5579045 Glutaredoxin-2, mitochondrial, Aedes aegypti

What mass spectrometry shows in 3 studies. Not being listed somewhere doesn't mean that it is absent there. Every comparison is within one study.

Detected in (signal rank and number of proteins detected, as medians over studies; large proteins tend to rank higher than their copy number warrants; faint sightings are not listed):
midgut — rank 580 of 2900 (1 study)
adult female — rank 230 of 450 (1 study)
Aag-2 cells — rank 510 of 1400 (1 study)
larva — rank 410 of 860 (1 study)
Aag-2 cells (Aedes aegypti with Chikungunya virus) — rank 730 of 1300 (1 study)